Inhba Inhibin beta A chain, Mus musculus

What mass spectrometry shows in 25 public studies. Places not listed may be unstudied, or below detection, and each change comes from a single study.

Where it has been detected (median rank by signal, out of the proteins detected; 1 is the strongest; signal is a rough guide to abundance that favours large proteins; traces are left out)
synovial fluid [#620 of 2000 (1 study)]
bronchoalveolar lavage fluid [#740 of 1100 (1 study)]
lung neutrophils [#1500 of 3800 (1 study)]
bone marrow neutrophils [#2200 of 4000 (3 studies, 1800 to 2300)]
pelvis [#3600 of 6100 (1 study)]
blood myeloid cells [#3700 of 6000 (1 study)]
tenocytes [#3800 of 6200 (1 study)]
femur [#4200 of 6200 (1 study)]
primary neurons [#5900 of 9200 (1 study)]

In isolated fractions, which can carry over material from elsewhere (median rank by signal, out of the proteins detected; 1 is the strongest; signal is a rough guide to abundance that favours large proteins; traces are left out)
keratinocytes, culture medium [#14 of 330 (1 study)]
dermal fibroblasts, culture medium [#55 of 1100 (2 studies, 21 to 89)]
reprogrammed hepatocytes, culture medium [#85 of 1700 (1 study)]
bone marrow neutrophils, neutrophil extracellular traps (Mus musculus with SFTS virus) [#250 of 4200 (1 study)]
prostate organoids, culture medium [#72 of 310 (1 study)]
SCLC cells, extracellular vesicles [#260 of 2300 (1 study)]
9091 pancreatic cancer cells, culture medium [#470 of 2700 (1 study)]
primary hepatocytes, culture medium [#700 of 2900 (1 study)]
pancreatic cancer cells, culture medium [#780 of 2800 (1 study)]

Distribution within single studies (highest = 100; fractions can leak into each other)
fractions of 4T1 cells: motile vesicles 100, 2800 g pellet 55, small extracellular vesicles 40, large extracellular vesicles 29, down to blebbisomes 29

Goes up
cytoplasmic fraction of bone marrow cells from INR leukemic mice co-cultured with bone marrow endothelial cells; Compound 27 Elovl1 inhibitor (5 days) vs vehicle: quantified only in 5 d Elovl1 inhibitor (n=3)
membrane fraction of bone marrow cells from INR leukemic mice co-cultured with bone marrow endothelial cells; Compound 27 Elovl1 inhibitor (7 days) vs vehicle: 4.9× (n=3)
primary CD4+ T cells from mice transduced with a Foxk1 vector vs primary CD4+ T cells from mice transduced with an empty vector; FOXK1 overexpression vs empty vector, both activated with CD3/CD28 for 24 h: 1.8× (n=4)
primary CD4+ T cells from mice transduced with an empty vector; CD3/CD28 activation for 48 h vs non-stimulated, empty vector: quantified only in Control 48 h (n=4)
primary hepatocytes isolated from mouse liver, cultured; Lrrc58 siRNA A vs scramble siRNA: 1.9× (n=5)
sorted male germ cells from mouse testis; zygotene vs leptotene spermatocytes: 3.1× (n=3)

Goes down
secreted proteins in concentrated culture supernatant of mouse 9091 pancreatic cancer cells; trametinib plus nintedanib (3 days) vs untreated: 5.3× (n=3)
secreted proteins in concentrated culture supernatant of mouse 9091 pancreatic cancer cells; trametinib plus nintedanib (7 days) vs untreated: 12× (n=3)
flow-sorted bone marrow neutrophils of adult mice; Candida albicans infection (5 days) vs PBS injection: 1.8× (n=3)
cultured mouse keratinocytes co-cultured with dermal fibroblasts; Foxn1 overexpression vs GFP control, both in hypoxia: 3.1×
conditioned medium of cultured pancreatic cancer cells derived from KPCP mouse tumors; BB94 vs DMSO: 2.6× (n=3)

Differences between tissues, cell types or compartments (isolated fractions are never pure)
extracellular vesicles from mouse 4T1 breast cancer cells; MoVes vs small EVs: 2.4× higher (n=3)
extracellular vesicles from mouse 4T1 breast cancer cells; MoVes vs large EVs: 2.9× higher (n=3)